Protein abundance in Methanococcus maripaludis S2 grown in formate-limited chemostats (1 to 349 of 699)

Methanococcus maripaludis is a hydrogenotrophic methanogenic archaeon that can use formate as its energy source. Cells were grown in continuous culture with formate as the limiting energy supply at a range of growth rates. The spectral counts of their proteins were pooled across all conditions. Growth in a chemostat lets the growth rate be set by how fast medium is supplied.

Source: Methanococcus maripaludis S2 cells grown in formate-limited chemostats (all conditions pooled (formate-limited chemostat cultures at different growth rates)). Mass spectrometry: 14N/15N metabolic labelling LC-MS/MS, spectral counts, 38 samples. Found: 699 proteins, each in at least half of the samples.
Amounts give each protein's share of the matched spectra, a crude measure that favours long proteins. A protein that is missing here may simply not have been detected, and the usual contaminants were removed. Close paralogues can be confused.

1. slp, S-layer protein [Q6M088]	7.4%
2. mcrB, Methyl-coenzyme M reductase subunit beta [Q6LWZ9]	2.3%
3. tuf, Elongation factor 1-alpha [Q6LXI1]	1.7%
4. mcrA, Methyl-coenzyme M reductase subunit alpha [Q6LWZ5]	1.7%
5. mer, 5,10-methylenetetrahydromethanopterin reductase [Q6M159]	1.6%
6. hsp60, Chaperonin GroEL (Thermosome, HSP60 family) [Q6LX38]	1.5%
7. mcrG, Methyl-coenzyme M reductase subunit gamma [Q6LWZ6]	1.3%
8. HMmA, Archaeal histone A [Q6M085]	1.2%
9. hmd, 5,10-methenyltetrahydromethanopterin hydrogenase [Q6M0Z1]	1.2%
10. P1, 50S ribosomal protein L12 [Q6M0L2]	1.1%
11. atpA, A-type ATP synthase subunit A [Q6LYE7]	1.1%
12. fusA, Elongation factor 2 [Q6LXI2]	1%
13. mtd, F420-dependent methylenetetrahydromethanopterin dehydrogenase [Q6M099]	1%
14. hdrA, Heterodisulfide reductase subunit A [Q6LZ04]	0.96%
15. atpB, A-type ATP synthase subunit B [Q6LYE6]	0.81%
16. fdhA1, F420-dependent formate dehydrogenase 1 subunit alpha [Q6LXQ1]	0.77%
17. vhcA, Coenzyme F420-non-reducing hydrogenase subunit alpha [Q6LZ06]	0.74%
18. porA, Pyruvate oxidoreductase (Synthase) subunit alpha [Q6LX47]	0.72%
19. MMP0176, CDC48 cell division cycle protein family member [Q6M0U2]	0.58%
20. fdhB1, F420-dependent formate dehydrogenase 1 subunit beta [Q6LXQ2]	0.58%
21. MMP1299, Carbonic anhydrase [Q6LXQ0]	0.56%
22. MMP0457, Probable ATP dependent RNA helicase [Q6M016]	0.54%
23. mtrH, Tetrahydromethanopterin S-methyltransferase subunit H [Q6LWY7]	0.54%
24. fdhC, Formate transporter [Q6LXP8]	0.54%
25. cdh, Acetyl-CoA decarbonylase/synthase complex subunit gamma [Q6LYL1]	0.54%
26. HMmB, Archaeal histone B [Q6LXK3]	0.53%
27. fbp, Fructose-1,6-bisphosphate aldolase/phosphatase [Q6M0F4]	0.52%
28. acd, Acetyl-CoA synthetase (ADP-forming), alpha and beta subunits [Q6M0L7]	0.51%
29. MMP0961, DUF2193 domain-containing protein [Q6LYM9]	0.51%, detected in 35 of 38
30. rpl10, Large ribosomal subunit protein uL10 [Q6M0L1]	0.51%
31. mtrA, Tetrahydromethanopterin S-methyltransferase subunit A [Q6LWZ0]	0.49%
32. frcA, Coenzyme F420-reducing hydrogenase subunit alpha [Q6LZ09]	0.49%
33. atpC, V-type ATP synthase subunit C [Q6LYE9]	0.48%
34. glnA, Glutamine synthetase [O59648]	0.47%
35. ppsA, Phosphoenolpyruvate synthase [Q6LY97]	0.46%
36. MMP0346, 2-hydroxyglutaryl-CoA dehydratase (Component D) related protein [Q6M0C5]	0.46%
37. vhcG, Coenzyme F420-non-reducing hydrogenase subunit gamma [Q6LZ07]	0.46%
38. MMP0413, Methyl-accepting chemotaxis protein [Q6M058]	0.45%
39. cdhB, Acetyl-CoA decarbonylase/synthase complex subunit beta [Q6LYK8]	0.45%
40. cdhD, Acetyl-CoA decarbonylase/synthase complex subunit delta [Q6LYL0]	0.44%
41. ftr, Formylmethanofuran--tetrahydromethanopterin formyltransferase [Q6LWU5]	0.44%
42. slyD, Peptidyl-prolyl cis-trans isomerase [Q6LZQ2]	0.42%
43. rpl3, Large ribosomal subunit protein uL3 [Q6LX10]	0.42%
44. MMP1016, CBS domain-containing protein [Q6LYH5]	0.42%
45. ilvC, Ketol-acid reductoisomerase (NADP(+)) [Q6LZH4]	0.41%
46. hdrB2, H(2)/formate:CoB-CoM heterodisulfide,ferredoxin reductase subunit B2 [Q6LYD8]	0.41%
47. fwdA, Tungsten containing formylmethanofuran dehydrogenase, subunit A [Q6LXU8]	0.41%
48. cdhA, Acetyl-CoA decarbonylase/synthase complex subunit alpha [Q6LYK6]	0.4%
49. rps3, Small ribosomal subunit protein uS3 [Q6LXE7]	0.39%
50. nrdD, Anaerobic Ribonucleoside-triphosphate reductase [Q6M0P2]	0.39%
51. rps2, Small ribosomal subunit protein uS2 [Q6LZG2]	0.39%
52. rps7, Small ribosomal subunit protein uS7 [Q6LXI3]	0.37%
53. modA, Possible molybdenum ABC transporter, solute-binding protein [Q6LYL6]	0.37%
54. ftsZ, Cell division protein FtsZ [Q6LXB6]	0.37%
55. rpl11, Large ribosomal subunit protein uL11 [P62445]	0.37%
56. fwdC, Tungsten-containing formylmethanofuran dehydrogenase 2 subunit C [P0CW43]	0.37%
57. mch, Methenyltetrahydromethanopterin cyclohydrolase [Q6LY02]	0.37%
58. MMP1135, Flavodoxin:Beta-lactamase-like [Q6LY56]	0.36%
59. MMP0658, MoaA/nifB/pqqE family [Q6LZH0]	0.36%
60. atpI, V-type ATP synthase subunit I [Q6LYF2]	0.35%
61. ftsz2, Cell division protein FtsZ [Q6LX52]	0.34%
62. rps5, Small ribosomal subunit protein uS5 [Q6LXD3]	0.34%
63. MMP1637, Conserved hypothetical archaeal protein [Q6LWR9]	0.33%
64. purP, 5-formaminoimidazole-4-carboxamide-1-(beta)-D-ribofuranosyl 5'-monophosphate synthetase [Q6LXH8]	0.33%
65. rps4e, Small ribosomal subunit protein eS4 [P62428]	0.32%
66. rpl4, Large ribosomal subunit protein uL4 [P60846]	0.32%
67. rpoB2, DNA-directed RNA polymerase subunit B [Q6LXJ0]	0.32%
68. MMP1174, Peroxiredoxin [Q6LY19]	0.31%, detected in 35 of 38
69. proX, Putative glycine betaine/L-proline ABC transporter, solute-binding protein [Q6LYW9]	0.31%
70. rpoA1, DNA-directed RNA polymerase subunit [Q6LXI8]	0.31%
71. MMP1134, Type A flavoprotein [Q6LY57]	0.31%, detected in 37 of 38
72. MMP1156, Carboxymuconolactone decarboxylase-like domain-containing protein [Q6LY37]	0.3%
73. frcB, Coenzyme F420-reducing hydrogenase subunit beta [Q6LZ12]	0.3%
74. MMP0076, TRAM domain-containing protein [Q6M142]	0.3%
75. MMP1036, Band 7 protein:Stomatin [Q6LYF5]	0.3%
76. rpl7ae, Large ribosomal subunit protein eL8 [P62426]	0.29%
77. MMP1169, SUF system FeS cluster assembly SufBD core domain-containing protein [Q6LY24]	0.29%
78. rpl6, Large ribosomal subunit protein uL6 [Q6LXD7]	0.29%
79. atwA, Methyl coenzyme M reductase, component A2 [Q6LZK7]	0.29%
80. MMP0633, Rubrerythrin [Q6LZJ4]	0.29%
81. vhcB, Coenzyme F420-non-reducing hydrogenase subunit beta [Q6LZ05]	0.29%
82. guaAB, GMP synthase [glutamine-hydrolyzing] subunit B [Q6LYU3]	0.28%
83. MMP1193, Uncharacterized protein [Q6LY00]	0.28%, detected in 32 of 38
84. mat, S-adenosylmethionine synthase [P0CW63]	0.27%
85. gltB, Archaeal glutamate synthase [Q6M137]	0.26%
86. vhcD, Coenzyme F420-non-reducing hydrogenase subunit delta [Q6LZ08]	0.26%
87. guaB, Inosine-5'-monophosphate dehydrogenase [Q6M0Y5]	0.26%
88. flaD, Flagella accessory protein D [Q6LWN9]	0.26%
89. rps24e, Small ribosomal subunit protein eS24 [P61193]	0.26%
90. MMP0234, Protein G-related albumin-binding (GA) module domain-containing protein [Q6M0N6]	0.25%
91. frcG, Coenzyme F420-reducing hydrogenase subunit gamma [Q6LZ11]	0.25%
92. rpl1, Large ribosomal subunit protein uL1 [Q6M0L0]	0.25%
93. fwdF, Tungsten containing formylmethanofuran dehydrogenase, subunit F [Q6LXV1]	0.25%
94. rps3ae, Small ribosomal subunit protein eS1 [Q6LZG0]	0.24%
95. psmA, Proteasome subunit alpha [Q6M0L9]	0.24%
96. rpl5, Large ribosomal subunit protein uL5 [Q6LXE0]	0.24%
97. ileS, Isoleucine--tRNA ligase [Q6LX78]	0.24%
98. purB, Adenylosuccinate lyase [Q6LYM0]	0.23%
99. eif2g, Translation initiation factor 2 subunit gamma [Q6LXY6]	0.23%
100. rps13, Small ribosomal subunit protein uS13 [Q6LXN1]	0.23%
101. MMP1634, UPF0033 domain-containing protein [Q6LWS2]	0.23%
102. adkA, Adenylate kinase [Q6LYG0]	0.23%
103. MMP0585, Universal stress protein (Usp) [Q6LZN9]	0.22%
104. MMP1212, Acetyl-CoA C-acetyltransferase [Q6LXY2]	0.22%
105. rps8e, Small ribosomal subunit protein eS8 [P61300]	0.22%
106. aroA', 2-amino-3,7-dideoxy-D-threo-hept-6-ulosonate synthase [Q6LZE3]	0.22%
107. MMP1260, Conserved hypothetical Archael protein [Q6LXT7]	0.22%
108. rpl18, Large ribosomal subunit protein uL18 [Q6LXD4]	0.22%
109. rps10, Small ribosomal subunit protein uS10 [Q6LXI0]	0.21%
110. psmB, Proteasome subunit beta [Q6LZD4]	0.21%
111. hdrC2, H(2)/formate:CoB-CoM heterodisulfide,ferredoxin reductase subunit C2 [Q6LYD7]	0.21%
112. fwdD, Tungsten containing formylmethanofuran dehydrogenase, subunit D [Q6LXU9]	0.21%
113. tal, Probable transaldolase [Q6LXP1]	0.21%
114. aspC, Aspartate aminotransferase [Q6M080]	0.21%
115. rpoB1, DNA-directed RNA polymerase subunit beta [Q6LXI9]	0.2%
116. porB, Pyruvate oxidoreductase (Synthase) subunit beta [Q6LX48]	0.2%
117. arsA, Putative arsenical pump-driving ATPase [Q6M0V5]	0.2%
118. ilvD, Dihydroxy-acid dehydratase [Q6M0F3]	0.2%
119. MMP1116, Endoglucanase [Q6LY75]	0.2%
120. pan, Proteasome-activating nucleotidase [Q6LWR0]	0.2%
121. dapB, 4-hydroxy-tetrahydrodipicolinate reductase [Q6LYR5]	0.2%
122. lon, Eukaryotic thiol (Cysteine) protease, active site:ATP/GTP-binding site motif A (P-loop):Sigma-54 factor interaction domain:Pu [Q6LY07]	0.19%
123. MMP1136, Rubrerythrin [Q6LY55]	0.19%
124. hdrB1, H(2)/formate:CoB-CoM heterodisulfide,ferredoxin reductase subunit B1 [Q6LY38]	0.19%, detected in 36 of 38
125. acsA, Acetyl-CoA synthetase, AMP-forming [Q6M0X0]	0.19%, detected in 33 of 38
126. rpl15, Large ribosomal subunit protein uL15 [Q6LXD1]	0.19%
127. asd, Aspartate-semialdehyde dehydrogenase [Q6LXG0]	0.19%
128. rps19, Small ribosomal subunit protein uS19 [Q6LX07]	0.18%
129. thrC, Threonine synthase [Q6M0Y3]	0.18%
130. rpl18e, Large ribosomal subunit protein eL18 [Q6LXM7]	0.18%
131. atpD, A-type ATP synthase subunit D [Q6LYE5]	0.18%
132. rps4, Small ribosomal subunit protein uS4 [Q6LXN0]	0.18%
133. hdrC1, H(2)/formate:CoB-CoM heterodisulfide,ferredoxin reductase subunit C1 [Q6LY39]	0.18%, detected in 36 of 38
134. rpl30, Large ribosomal subunit protein uL30 [Q6LXD2]	0.18%
135. eno, Enolase [Q6M075]	0.18%
136. rps19e, 30S ribosomal protein S19e [Q6M0W2]	0.18%
137. hcp, Hydroxylamine reductase [Q6LZA9]	0.18%, detected in 32 of 38
138. MMP0167, ABC transporter ATP binding protein family member [Q6M0V1]	0.18%
139. argG, Argininosuccinate synthase [P61527]	0.18%
140. ilvB, Acetolactate synthase [Q6LZH8]	0.17%
141. radA, DNA repair and recombination protein RadA [P0CW59]	0.17%
142. tbp, TATA-box-binding protein [Q6M0L3]	0.17%
143. mtrB, Tetrahydromethanopterin S-methyltransferase subunit B [Q6LWZ1]	0.17%
144. tfb, Transcription initiation factor IIB [Q6M176]	0.17%
145. serA, D-3-phosphoglycerate dehydrogenase [Q6LWW6]	0.17%
146. rpl2, Large ribosomal subunit protein uL2 [Q6LX08]	0.17%
147. eif5a, Translation initiation factor 5A [Q6LYN8]	0.17%
148. MMP0629, Conserved hypothetical archaeal protein [Q6LZJ8]	0.17%
149. nusA, Probable transcription termination protein NusA [Q6LXI5]	0.17%
150. pdxS, Pyridoxal 5'-phosphate synthase subunit PdxS [Q6M115]	0.17%
151. serS, Type-2 serine--tRNA ligase [O30520]	0.17%
152. porF, Ferredoxin [Q6LX50]	0.17%
153. ahcY, S-inosyl-L-homocysteine hydrolase [Q6LYR8]	0.17%
154. MMP0082, Glutamate synthase large subunit archaeal subunit 3 [Q6M136]	0.17%
155. dapA, 4-hydroxy-tetrahydrodipicolinate synthase [Q6LZP8]	0.17%
156. rps9, Small ribosomal subunit protein uS9 [Q6LXM5]	0.17%
157. pycB, Pyruvate carboxylase subunit B [Q6M0D1]	0.16%
158. leuC, 3-isopropylmalate dehydratase large subunit [Q6LY44]	0.16%
159. MMP1550, NADP oxidoreductase, coenzyme F420-dependent [Q6LX04]	0.16%
160. MMP1178, Iron transport Periplasmic binding protein [Q6LY15]	0.16%, detected in 34 of 38
161. MMP0369, Methanogen extracellular protein (TIGR04279 family) [Q6M0A2]	0.16%
162. porE, Conserved archaeal protein, pyruvate oxidoreductase-associated [Q6LX49]	0.16%
163. MMP1188, UPF0147 protein MMP1188 [Q6LY05]	0.16%
164. MMP1047, DUF22 domain-containing protein [Q6LYE4]	0.15%
165. aroB', 3-dehydroquinate synthase [Q6M1B0]	0.15%
166. pcn, DNA polymerase sliding clamp [Q6LWJ8]	0.15%
167. MMP0344, Conserved hypothetical archaeal protein [Q6M0C7]	0.15%, detected in 37 of 38
168. gap, Glyceraldehyde-3-phosphate dehydrogenase [Q6M0E6]	0.15%
169. ald, Alanine dehydrogenase [Q6LX40]	0.15%, detected in 32 of 38
170. lysA, Diaminopimelate decarboxylase [Q6LXZ3]	0.15%
171. porC, Pyruvate oxidoreductase (Synthase) subunit gamma [Q6LX45]	0.15%
172. ehaO, Energy conserving hydrogenase A large subunit [Q6LX90]	0.15%
173. ehaS, Uncharacterized protein [Q6LX86]	0.15%
174. rps8, Small ribosomal subunit protein uS8 [Q6LXD8]	0.15%
175. MMP1635, Thioredoxin:Glutaredoxin:Thioredoxins/glutaredoxi n [Q6LWS1]	0.14%
176. rnj, Ribonuclease J [Q6M173]	0.14%
177. MMP1211, Hydroxymethylglutaryl-CoA synthase [Q6LXY3]	0.14%
178. MMP0901, ATP/GTP-binding site motif A (P-loop):Small GTP-binding protein domain [Q6LYT6]	0.14%
179. leuB, 3-isopropylmalate dehydrogenase [Q6LZT4]	0.14%
180. MMP0979, Conserved archaeal protein [Q6LYL2]	0.14%
181. rps11, Small ribosomal subunit protein uS11 [Q6LXM9]	0.14%
182. rps6e, Small ribosomal subunit protein eS6 [Q6LXY7]	0.14%
183. rpl10e, Large ribosomal subunit protein uL16 [Q6LXR0]	0.14%
184. argS, Arginine--tRNA ligase [Q6LYG5]	0.14%
185. MMP0281, Hypothetical nucleotide binding protein [Q6M0I9]	0.14%
186. cbiX, Sirohydrochlorin cobaltochelatase [P61819]	0.14%
187. rpl18a, Large ribosomal subunit protein eL20 [Q6M157]	0.14%
188. aspS, Aspartate--tRNA(Asp/Asn) ligase [Q6LWU0]	0.14%
189. mtaA, Uroporphyrinogen decarboxylase (URO-D) [Q6LY43]	0.14%
190. MMP1533, Conserved hypothetical Archael protein [Q6LX20]	0.14%
191. purM, Phosphoribosylformylglycinamidine cyclo-ligase [Q6LXU3]	0.14%
192. MMP0623, TIGR00266 family protein [Q6LZK4]	0.14%
193. MMP0083, Conserved archaeal protein [Q6M135]	0.13%
194. dapL, LL-diaminopimelate aminotransferase [Q6LX26]	0.13%
195. rpoF, DNA-directed RNA polymerase subunit F [Q6M126]	0.13%
196. MMP1168, ABC transporter ATP-binding protein [Q6LY25]	0.13%
197. MMP1509, UPF0212 protein MMP1509 [P0CW69]	0.13%
198. rpo1C, DNA-directed RNA polymerase subunit Rpo1C [Q6LXI7]	0.13%
199. MMP0052, CBS domain-containing protein [Q6M165]	0.13%
200. rpoD, DNA-directed RNA polymerase, subunit D [Q6LXM8]	0.13%
201. rps17, Small ribosomal subunit protein uS17 [Q6LXE4]	0.13%
202. MMP1218, Ornithine cyclodeaminase [Q6LXX7]	0.13%, detected in 37 of 38
203. MMP0542, Phosphoserine phosphatase [Q6LZT1]	0.13%
204. MMP0638, Proteinase inhibitor I42 chagasin domain-containing protein [Q6LZI9]	0.13%, detected in 36 of 38
205. rpl13, Large ribosomal subunit protein uL13 [Q6LXM6]	0.13%
206. glnB, Nitrogen regulatory protein P-II [Q6M151]	0.13%
207. MMP1424, Oligosaccharyl transferase, STT3 subunit [Q6LXC8]	0.13%
208. mcrD, Methyl-coenzyme M reductase I, protein D [Q6LWZ8]	0.12%
209. MMP1302, Selenium-binding protein [Q6LXP7]	0.12%
210. MMP1427, UPF0210 protein MMP1427 [Q6LXC5]	0.12%
211. pfdA, Prefoldin subunit alpha [Q6LX82]	0.12%
212. rpl22, Large ribosomal subunit protein uL22 [P62649]	0.12%
213. MMP0559, DJ-1/PfpI domain-containing protein [Q6LZR5]	0.12%
214. rps15, Small ribosomal subunit protein uS15 [Q6LWX5]	0.12%
215. ribH, 6,7-dimethyl-8-ribityllumazine synthase [P61730]	0.12%
216. MMP0306, Oxidoreductase family member subunit alpha [Q6M0G5]	0.12%, detected in 33 of 38
217. MMP1213, Transcriptional regulator [Q6LXY1]	0.12%
218. rpl19e, 50S ribosomal protein L19e [Q6LXD5]	0.12%
219. rfcS, Replication factor C small subunit [Q6M044]	0.12%
220. MMP0040, Type II secretion system protein putative subunit 1 [Q6M177]	0.12%, detected in 35 of 38
221. MMP0908, CBS domain [Q6LYT0]	0.12%
222. MMP0373, Uncharacterized protein [Q6M098]	0.12%
223. purO, IMP cyclohydrolase [Q6LXN9]	0.11%
224. MMP0916, PRC-barrel domain-containing protein [Q6LYS2]	0.11%
225. MMP1643, Cell division protein SepF [Q6LWR4]	0.11%
226. purA, Adenylosuccinate synthetase [Q6LXC0]	0.11%
227. MMP1100, Putative transricptional regulator [Q6LY91]	0.11%, detected in 31 of 38
228. MMP0407, Conserved hypothetical archaeal protein with 2 CBS domains [Q6M064]	0.11%
229. MMP0618, Uncharacterized protein MMP0618 [P0CW49]	0.11%
230. ppiB, Peptidyl-prolyl cis-trans isomerase, cyclophilin type [Q6LY62]	0.11%, detected in 34 of 38
231. MMP1015, Transcription factor CBF/NF-Y/archaeal histone:Histone-fold/TFIID-TAF/NF-Y domain [Q6LYH6]	0.11%
232. MMP0736, Conserved hypothetical archaeal protein [Q6LZ93]	0.11%
233. mtbC, Coenzyme B12-binding:Cobalamin-dependent methionine synthase, B12-binding [Q6LY42]	0.11%
234. rpa, Replication protein A [Q6LYF9]	0.11%
235. MMP0596, RNA 2'-O-methyl modification protein (NOP5/NOP56) [Q6LZM8]	0.11%
236. MMP1359, CBS domain-containing protein [Q6LXJ1]	0.11%, detected in 37 of 38
237. MMP0704, Iron-sulfur cluster carrier protein [Q6LZC5]	0.11%
238. atpE, A-type ATP synthase subunit E [Q6LYF0]	0.11%
239. flpA, Conserved archaeal fibrillarin homolog [Q6M0Z3]	0.11%
240. MMP1159, Ferritin [Q6LY34]	0.11%, detected in 33 of 38
241. aIF2, Translation initiation factor aIF-2, subunit alpha [Q6LWK2]	0.11%
242. eif2b, Translation initiation factor 2 subunit beta [Q6M0H3]	0.11%
243. MMP1251, CBS domain-containing protein [Q6LXU6]	0.11%, detected in 37 of 38
244. MMP1050, NYN domain-containing protein [Q6LYE1]	0.11%
245. argC, N-acetyl-gamma-glutamyl-phosphate reductase [Q6M102]	0.11%, detected in 35 of 38
246. rpl14, Large ribosomal subunit protein uL14 [Q6LXE3]	0.11%
247. rps12, Small ribosomal subunit protein uS12 [Q6LXI4]	0.11%
248. purC, Phosphoribosylaminoimidazole-succinocarboxamide synthase [Q6LZT3]	0.11%
249. rpl14e, Large ribosomal subunit protein eL14 [Q6LZK2]	0.11%
250. MMP0250, Ribosome maturation protein SDO1 [Q6M0M0]	0.11%
251. leuD, 3-isopropylmalate dehydratase small subunit [Q6M0Y2]	0.11%
252. MMP1712, Transcriptional regulator, LysR Family Member [Q6LWJ7]	0.11%
253. mtrG, Tetrahydromethanopterin S-methyltransferase subunit G [Q6LWY8]	0.1%
254. flaE, Flagella accessory protein E [Q6LWN8]	0.1%, detected in 34 of 38
255. hmdII, H(2)-forming methylenetetrahydromethanopterin dehydrogenase related protein [Q6LWJ3]	0.1%
256. rpl23, Large ribosomal subunit protein uL23 [Q6LX09]	0.1%
257. MMP0080, Glutamate synthase large subunit archaeal subunit 1 [Q6M138]	0.1%
258. hsp20, Heat shock protein Hsp20 [Q6LZE5]	0.1%, detected in 35 of 38
259. purL, Phosphoribosylformylglycinamidine synthase subunit PurL [Q6M0T9]	0.1%, detected in 36 of 38
260. alaS, Alanine--tRNA ligase [P61710]	0.1%, detected in 37 of 38
261. cheA, Chemotaxis protein CheA [Q6LYR1]	0.099%, detected in 35 of 38
262. MMP0308, Conserved hypothetical archaeal protein [Q6M0G3]	0.099%
263. atpH, A1A0 ATPase, subunit H [Q6LYF3]	0.098%, detected in 37 of 38
264. MMP1190, Peptidyl-prolyl cis-trans isomerase [Q6LY03]	0.097%
265. lysC, Aspartokinase [Q6LYH4]	0.096%
266. MMP0965, Formylmethanofuran dehydrogenase subunit E related protein [Q6LYM5]	0.096%
267. MMP1406, Protein translation factor SUI1 homolog [Q6LXE5]	0.096%
268. MMP0108, ABC-type Iron(III)-binding periplasmic protein [Q6M110]	0.095%, detected in 36 of 38
269. MMP0309, Intracellular sulfur reduction related protein [Q6M0G2]	0.095%
270. thrS, Threonine--tRNA ligase [Q6M057]	0.094%
271. feoB, Ferrous iron transporter (GTP-binding) [Q6LZJ7]	0.093%, detected in 25 of 38
272. gatB, Aspartyl/glutamyl-tRNA(Asn/Gln) amidotransferase subunit B [P61350]	0.093%
273. leuA, 2-isopropylmalate synthase [Q6LYC8]	0.093%
274. MMP0278, CBS domain-containing protein [Q6M0J2]	0.093%
275. carB, Carbamoyl-phosphate synthase large chain [Q6LYH8]	0.092%
276. cheW, Chemotaxis protein CheW [Q6LYR3]	0.092%, detected in 37 of 38
277. MMP0829, Coenzyme B12-binding:Cobalamin-dependent methionine synthase, B12-binding [Q6LZ00]	0.092%, detected in 35 of 38
278. rtcB, tRNA-splicing ligase RtcB [Q6LXF9]	0.092%, detected in 35 of 38
279. MMP0141, Conserved archaeal protein [Q6M0X7]	0.091%, detected in 35 of 38
280. mtrC, Tetrahydromethanopterin S-methyltransferase subunit C [Q6LWZ2]	0.091%, detected in 37 of 38
281. rpl32e, Large ribosomal subunit protein eL32 [Q6LXD6]	0.091%
282. valS, Valine--tRNA ligase [Q6LZP0]	0.09%
283. hisD, Histidinol dehydrogenase [P60862]	0.089%, detected in 35 of 38
284. gatA, Glutamyl-tRNA(Gln) amidotransferase subunit A [Q6LX43]	0.089%
285. pycA, Pyruvate carboxylase subunit A [Q6M0D0]	0.089%, detected in 37 of 38
286. MMP1137, Lrp-Like Transcriptional regulatory proteins, AsnC family [Q6LY54]	0.089%
287. MMP0636, Uncharacterized protein [Q6LZJ1]	0.089%
288. MMP1537, Cytochrome c heme-binding site [Q6LX16]	0.088%
289. MMP1493, S-layer protein outer domain-containing protein [Q6LX59]	0.088%, detected in 34 of 38
290. metG, Methionine--tRNA ligase [Q6M0E5]	0.086%
291. MMP0608, 2-hydroxyglutaryl-CoA dehydratase (Component A) related protein [Q6LZL6]	0.086%
292. MMP1274, Acetyl-CoA synthetase, AMP-forming-related [Q6LXS4]	0.086%, detected in 36 of 38
293. rpl37ae, Large ribosomal subunit protein eL43 [Q6M0M1]	0.086%
294. MMP1586, Conserved hypothetical archaeal protein [Q6LWW8]	0.086%
295. idsA, Bifunctional short chain isoprenyl diphosphate synthase [Q6M172]	0.085%
296. MMP1223, Conserved hypothetical archaeal protein [Q6LXX3]	0.085%
297. nac, Nascent polypeptide-associated complex protein [Q6M0I0]	0.084%
298. MMP0025, Heavy metal-binding domain-containing protein [Q6M192]	0.084%
299. rps17e, Small ribosomal subunit protein eS17 [Q6LZP7]	0.084%
300. eif1a, Translation initiation factor 1A [Q6LZM1]	0.084%
301. atpF, A-type ATP synthase subunit F [Q6LYE8]	0.084%
302. MMP1177, Putative iron transport system substrate-binding protein, C-term half [Q6LY16]	0.084%, detected in 31 of 38
303. rpl24, Large ribosomal subunit protein uL24 [Q6LXE2]	0.083%
304. MMP1148, Small nuclear ribonucleoprotein (Sm protein) [Q6LY45]	0.083%, detected in 37 of 38
305. pyrG, CTP synthase [Q6LYU4]	0.083%
306. MMP1615, MIP18 family-like domain-containing protein [Q6LWU1]	0.082%
307. mfnB, (5-formylfuran-3-yl)methyl phosphate synthase [Q6LZC1]	0.082%
308. MMP1167, Flavoprotein related protein [Q6LY26]	0.082%, detected in 35 of 38
309. ehaP, Polyferredoxin [Q6LX89]	0.082%, detected in 37 of 38
310. MMP1720, Conserved hypothetical archaeal protein [Q6LWI9]	0.081%
311. dapF, Diaminopimelate epimerase [Q6LYS1]	0.081%
312. tpiA, Triosephosphate isomerase [Q6LZE2]	0.081%
313. MMP0215, ArnR1-like winged helix-turn-helix domain-containing protein [Q6M0Q4]	0.081%, detected in 33 of 38
314. gltX, Glutamate--tRNA ligase [Q6LYI0]	0.08%
315. mtrE, Tetrahydromethanopterin S-methyltransferase subunit E [Q6LWZ4]	0.08%, detected in 37 of 38
316. MMP0884, Uncharacterized protein [Q6LYV3]	0.08%
317. top6A, Type 2 DNA topoisomerase 6 subunit A [Q6LXB5]	0.08%, detected in 37 of 38
318. ribB, 3,4-dihydroxy-2-butanone 4-phosphate synthase [Q6M0T5]	0.079%
319. MMP1314, Phosphoesterase, RecJ-like:RNA binding S1:OB-fold nucleic acid binding domain Related protein [Q6LXN5]	0.079%
320. flaB1, Flagellin [Q6LWP3]	0.079%, detected in 37 of 38
321. MMP1070, Conserved hypothetical archaeal protein [Q6LYC1]	0.078%
322. MMP0059, Conserved hypothetical archaeal protein [Q6M158]	0.078%
323. MMP0836, 2-hydroxyglutaryl-CoA dehydratase (Component D) related protein [Q6LYZ3]	0.077%
324. cimA, Putative (R)-citramalate synthase CimA [Q6LYH3]	0.077%
325. rpl15e, Large ribosomal subunit protein eL15 [P61370]	0.076%
326. rps28e, Small ribosomal subunit protein eS28 [Q6LZI8]	0.076%
327. hmgA, 3-hydroxy-3-methylglutaryl coenzyme A reductase [Q6M131]	0.076%, detected in 37 of 38
328. MMP0388, Digeranylgeranylglycerophospholipid reductase [Q6M083]	0.075%
329. MMP1569, Conserved hypothetical archaeal protein [Q6LWY5]	0.075%, detected in 35 of 38
330. vhuB, Polyferredoxin, associated with F420-non-reducing hydrogenase [Q6LWL7]	0.075%
331. proS, Proline--tRNA ligase [Q6LZD3]	0.074%
332. pfdB, Prefoldin subunit beta [Q6M0M5]	0.074%
333. mdh, Malate dehydrogenase [Q6LZI3]	0.073%
334. ehaR, 4Fe-4S ferredoxin-type domain-containing protein [Q6LX87]	0.073%
335. spt5, Transcription elongation factor Spt5 [Q6LXB8]	0.073%, detected in 37 of 38
336. glnK1, Nitrogen regulatory protein P-II [Q6M153]	0.073%, detected in 37 of 38
337. apgM, 2,3-bisphosphoglycerate-independent phosphoglycerate mutase [Q6LXB3]	0.072%, detected in 37 of 38
338. proV, CBS domain:ATP/GTP-binding site motif A (P-loop):ABC transporter:AAA ATPase [Q6LYW7]	0.072%
339. MMP0657, UPF0237 protein MMP0657 [Q6LZH1]	0.072%
340. trpB, Tryptophan synthase beta chain [Q6LYI8]	0.071%, detected in 37 of 38
341. MMP1259, NAD(P)H: rubredoxin oxidoreductase (NPOR) [Q6LXT8]	0.071%
342. MMP0420, CBS domain Related protein [Q6M051]	0.07%
343. prsA, Ribose-phosphate pyrophosphokinase [Q6M061]	0.07%
344. purT, Formate-dependent phosphoribosylglycinamide formyltransferase [Q6M0Z5]	0.07%, detected in 37 of 38
345. fttA, Transcription termination factor FttA [Q6LZD5]	0.069%
346. MMP1158, MTH865-like family protein [Q6LY35]	0.068%, detected in 36 of 38
347. aksA, 2-oxosuberate synthase, first step [Q6M0W5]	0.068%, detected in 36 of 38
348. MMP0628, Probable Molybdenum-pterin binding protein [Q6LZJ9]	0.068%, detected in 35 of 38
349. dnaG, DNA primase DnaG [Q6LXR3]	0.068%

The S-layer protein, which coats the cell surface, ranks first. It is followed by the methyl-coenzyme M reductase subunits and other enzymes of the methanogenesis pathway, including Mer, Mtd, Hmd, Ftr, heterodisulfide reductase and F420-dependent formate dehydrogenase. Translation elongation factors, the thermosome chaperonin, archaeal histones and the A-type ATP synthase also rank among the most abundant proteins. Values are each protein's share of the total spectral counts, not absolute amounts.